Gorab, RAB6-interacting golgin, Drosophila melanogaster

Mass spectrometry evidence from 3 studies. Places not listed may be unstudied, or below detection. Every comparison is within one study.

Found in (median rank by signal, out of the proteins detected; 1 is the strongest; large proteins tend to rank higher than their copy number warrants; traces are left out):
- S2R+ cells: rank 2800 of 4200 (1 study)
- prepupa: rank 4500 of 6900 (1 study)

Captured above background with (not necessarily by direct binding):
- active TurboID-Rab2 Q65L vs inactive TurboID-Rab2 S20N, in streptavidin pull-downs of biotinylated proteins from flies with pan-neuronal expression of TurboID-Rab2: 2.4x (n=4)